## Kallikrein 1-related peptidase b8 (Klk1b8) in Mus musculus

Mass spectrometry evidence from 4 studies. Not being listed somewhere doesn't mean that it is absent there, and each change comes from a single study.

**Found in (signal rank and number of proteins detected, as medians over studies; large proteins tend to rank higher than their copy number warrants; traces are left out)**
• submandibular gland [#5 of 3600 (1 study)]
• saliva [#68 of 2700 (1 study)]
• tear fluid [#270 of 1100 (1 study)]

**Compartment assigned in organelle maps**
• plasma membrane [liver]